## Bos taurus CELF1, CUGBP Elav-like family member 1

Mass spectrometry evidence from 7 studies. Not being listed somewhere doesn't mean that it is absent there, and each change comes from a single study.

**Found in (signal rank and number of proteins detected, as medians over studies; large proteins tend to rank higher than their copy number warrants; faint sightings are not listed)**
- MDBK cells; #800 of 3100 (1 study)
- MDBK cells (Bos taurus with Caprine alphaherpesvirus 1); #820 of 3100 (1 study)
- myoblasts; #1700 of 4800 (1 study)
- rumen epithelium; #1900 of 3000 (1 study)
- granulosa cells; #2300 of 4100 (1 study)
- arcuate nucleus; #2600 of 4300 (1 study)
- kidney; #3000 of 5200 (1 study)

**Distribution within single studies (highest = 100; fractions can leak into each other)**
- endometrium decellularized extracellular matrix 100, oviduct decellularized extracellular matrix 50, ovarian cortex decellularized extracellular matrix 41, ovarian medulla decellularized extracellular matrix 26

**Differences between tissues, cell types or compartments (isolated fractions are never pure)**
- Bos taurus decellularized extracellular matrix; endometrium vs oviduct: 2× higher (n=10)